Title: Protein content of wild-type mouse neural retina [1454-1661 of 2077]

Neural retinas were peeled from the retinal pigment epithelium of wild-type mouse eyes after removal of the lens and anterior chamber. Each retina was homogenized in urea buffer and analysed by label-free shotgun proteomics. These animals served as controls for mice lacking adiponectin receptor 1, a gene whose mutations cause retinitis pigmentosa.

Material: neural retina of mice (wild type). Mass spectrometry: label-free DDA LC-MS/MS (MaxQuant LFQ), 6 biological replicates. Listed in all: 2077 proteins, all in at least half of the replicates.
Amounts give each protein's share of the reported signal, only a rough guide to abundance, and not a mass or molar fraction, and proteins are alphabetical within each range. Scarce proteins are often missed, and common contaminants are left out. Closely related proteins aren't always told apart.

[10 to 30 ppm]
symbol	protein_id
Acadsb	Q9DBL1
Acot1/Acot2	O55137
Acy1	Q99JW2
Acyp1	P56376
Agfg1	Q8K2K6
Ahsa1	Q8BK64
Ak2	Q9WTP6
Ak4	Q9WUR9
Ap1m1	P35585
Aqp1	Q02013
Arf6	P62331
Arglu1	Q3UL36
Arl8a	Q8VEH3
Atad3a	Q925I1
Ate1	Q9Z2A5
Atp2b4	Q6Q477
Atp5if1	O35143
Bbs7	Q8K2G4
Bcas2	Q9D287
Bcl2l13	P59017
Brd3	Q8K2F0
Bud31	Q6PGH1
Camk1d	Q8BW96
Capn2	O08529
Cds1	P98191
Chchd6	Q91VN4
Chmp5	Q9D7S9
Ciapin1	Q8WTY4
Ckap5	A2AGT5
Clpp	O88696
Cnot1	Q6ZQ08
Cnpy2	Q9QXT0
Coro1a	O89053
Cpox	P36552
Cwc15	Q9JHS9
Cyb5r1	Q9DB73
Dclk1	Q9JLM8
Ddx21	Q9JIK5
Dkc1	Q9ESX5
Dnajb1	Q9QYJ3
Dnajb6	O54946
Dnajc11	Q5U458
Dynlt3	P56387
Eif3j1/Eif3j2	Q3UGC7
Eif3k	Q9DBZ5
Eif4g3	Q80XI3
Elmod2	Q8BGF6
Epb41l1	Q9Z2H5
Ephb2	P54763
Fam114a2	Q8VE88
Fam120c	Q8C3F2
Fn3krp	Q8K274
Fto	Q8BGW1
Gad2	P48320
Galk2	Q68FH4
Gart	Q64737
Gcsh	Q91WK5
Gde1	Q9JL56
Glmn	Q8BZM1
Gng12	Q9DAS9
Gnl1	P36916
Gpd1l	Q3ULJ0
Gss	P51855
Gsto1	O09131
Gstt1	Q64471
Gtf2b	P62915
Gtf2f1	Q3THK3
Gucy1a1	Q9ERL9
Gyg1	Q9R062
H2ax	P27661
Hpcal1	P62748
Hsd17b10	O08756
Hsd17b8	P50171
Ik	Q9Z1M8
Iqgap1	Q9JKF1
Iqsec1	Q8R0S2
Kpna3	O35344
Kyat1	Q8BTY1
Lage3	Q9CR70
Lamb2	Q61292
Lima1	Q9ERG0
Mab21l1	O70299
Macrod1	Q922B1
Manf	Q9CXI5
Maoa	Q64133
Map1s	Q8C052
Map2k4	P47809
Marchf5	Q3KNM2
Mef2d	Q63943
Memo1	Q91VH6
Metap2	O08663
Mgll	O35678
Mtarc2	Q922Q1
Mtch1	Q791T5
Mtdh	Q80WJ7
Nceh1	Q8BLF1
Nckap1	P28660
Ndufa5	Q9CPP6
Ndufb6	Q3UIU2
Nlgn3	Q8BYM5
Nolc1	E9Q5C9
Nr2e3	Q9QXZ7
Numa1	E9Q7G0
Ociad1	Q9CRD0
Osgep	Q8BWU5
Pacs1	Q8K212
Pclo	Q9QYX7
Pcp4l1	Q6W8Q3
Pcyox1	Q9CQF9
Pdcd6	P12815
Pde12	Q3TIU4
Pfdn2	O70591
Pgrmc2	Q80UU9
Pip5k1c	O70161
Pithd1	Q8BWR2
Plpp3	Q99JY8
Pls3	Q99K51
Plxnb2	B2RXS4
Poldip3	Q8BG81
Polr2b	Q8CFI7
Pon1	P52430
Ppp1cb	P62141
Ppp1r9b	Q6R891
Prkra	Q9WTX2
Prmt5	Q8CIG8
Prrc2c	Q3TLH4
Psmd14	O35593
Ptgr2	Q8VDQ1
Pycr2	Q922Q4
Rab21	P35282
Rab35	Q6PHN9
Rab8a	P55258
Rap1gap	A2ALS5
Rbm17	Q8JZX4
Rimoc1	Q8BR90
Rnf7	Q9WTZ1
Rpl17	Q9CPR4
Rpl32	P62911
Rpl7a	P12970
Rpl8	P62918
Rps15	P62843
Rps6	P62754
Rps6ka5	Q8C050
Samd11	Q1RNF8
Sar1b	Q9CQC9
Sart3	Q9JLI8
Sbds	P70122
Sccpdh	Q8R127
Scrn3	Q3TMH2
Selenoh	Q3UQA7
Sgip1	Q8VD37
Sirt2	Q8VDQ8
Skic8	Q9ERF3
Slc27a1	Q60714
Slc39a7	Q31125
Slc4a7	Q8BTY2
Slc7a5	Q9Z127
Smap	Q9R0P4
Smap1	Q91VZ6
Smarca2	Q6DIC0
Smarce1	O54941
Smchd1	Q6P5D8
Smug1	Q6P5C5
Snap47	Q8R570
Snrpb2	Q9CQI7
Snx27	Q3UHD6
Srm	Q64674
Ssrp1	Q08943
Stag2	O35638
Stard10	Q9JMD3
Strbp	Q91WM1
Stt3b	Q3TDQ1
Stub1	Q9WUD1
Stxbp5	Q8K400
Syt2	P46097
Tbc1d24	Q3UUG6
Tdrd7	Q8K1H1
Terf2ip	Q91VL8
Tial1	P70318
Timm13	P62075
Tiprl	Q8BH58
Tmed2	Q9R0Q3
Tmx4	Q8C0L0
Tpd52l2	Q9CYZ2
Tpm1	P58771
Tpp2	Q64514
Ttc8	Q8VD72
Ttr	P07309
Tut4	B2RX14
Txndc12	Q9CQU0
Ubap2l	Q80X50
Ube2k	P61087
Ublcp1	Q8BGR9
Ubxn1	Q922Y1
Ufc1	Q9CR09
Uqcr10	Q8R1I1
Usp10	P52479
Usp9x	P70398
Vat1	Q62465
Vps28	Q9D1C8
Vrk1	Q80X41
Wasf3	Q8VHI6
Wbp11	Q923D5
Wdr37	Q8CBE3
Wdr5	P61965
Xpo5	Q924C1
Yy1	Q00899
Zmpste24	Q80W54